## EIF2A (Eukaryotic translation initiation factor 2A) in Bos taurus

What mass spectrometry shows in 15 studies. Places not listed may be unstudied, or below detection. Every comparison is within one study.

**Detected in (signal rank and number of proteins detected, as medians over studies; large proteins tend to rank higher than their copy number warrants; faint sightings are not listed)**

- rumen epithelium  rank 470 of 3000 (1 study)
- granulosa cells  rank 800 of 4100 (1 study)
- arcuate nucleus  rank 930 of 4300 (1 study)
- testis  rank 1000 of 4400 (1 study)
- peripheral blood lymphocytes  rank 720 of 1900 (1 study)
- anterior pituitary  rank 1100 of 3800 (1 study)
- blastocyst  rank 910 of 2300 (1 study)
- kidney  rank 1400 of 5200 (1 study)
- myoblasts  rank 1600 of 4800 (1 study)
- endometrial epithelial cells  rank 1100 of 1700 (1 study)
- cumulus cells  rank 1200 of 2100 (1 study)
- submandibular gland  rank 1500 of 3100 (1 study)
- corpus luteum  rank 1200 of 1700 (1 study)
- MDBK cells (Bos taurus with Caprine alphaherpesvirus 1)  rank 2100 of 3100 (1 study)

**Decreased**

- estrous cycle day 8-12 vs day 5-7, in corpus luteum of German Fleckvieh dairy cows: 2.1× (n=8)
- conventional differentiation medium vs undifferentiated myoblasts in myoblast medium, in primary bovine myoblast lines derived from skeletal muscle and expanded in culture: 1.4× (n=2)

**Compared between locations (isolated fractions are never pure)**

- endometrium vs oviduct, in Bos taurus decellularized extracellular matrix: 1.6× higher (n=10)